Title: Plasma proteins in a rare genetic skin disease compared with control patients, measured by diaPASEF on an Evosep system

Undepleted EDTA plasma from patients with a rare inherited dermatological disease was compared with plasma from age-matched control patients. Samples were digested and measured by data-independent acquisition with ion mobility separation. Plasma protein levels vary widely between people, so small groups pick up mainly strong and consistent differences.

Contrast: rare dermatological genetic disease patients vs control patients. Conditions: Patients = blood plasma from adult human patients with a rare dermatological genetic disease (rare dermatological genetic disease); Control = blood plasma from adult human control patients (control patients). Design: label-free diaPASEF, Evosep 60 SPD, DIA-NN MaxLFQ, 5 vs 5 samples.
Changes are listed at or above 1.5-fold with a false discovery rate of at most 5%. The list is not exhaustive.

Of 369 proteins tested, 4 were higher and 7 lower in “Patients” than in “Control”.

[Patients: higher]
Immunoglobulin heavy variable 2-26 (IGHV2-26): 3.2x; Leucine-rich alpha-2-glycoprotein (LRG1): 2.3x; Complement component C9 (C9): 1.8x; Serum amyloid P-component (APCS): 1.8x.

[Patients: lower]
Kallistatin (SERPINA4): 2.2x; Plasma serine protease inhibitor (SERPINA5): 1.9x; N-acetylmuramoyl-L-alanine amidase (PGLYRP2): 1.8x; Biotinidase (BTD): 1.7x; Alpha-2-macroglobulin (A2M): 1.6x; Inter-alpha-trypsin inhibitor heavy chain H2 (ITIH2): 1.6x; Inter-alpha-trypsin inhibitor heavy chain H1 (ITIH1): 1.6x.

Leucine-rich alpha-2-glycoprotein, complement C9 and serum amyloid P component are higher in patients, which fits an inflammatory or acute-phase response. Kallistatin, protein C inhibitor, inter-alpha-trypsin inhibitor heavy chains H1 and H2 and alpha-2-macroglobulin are lower. The single immunoglobulin variable segment at the top reflects individual antibody repertoires rather than the disease itself.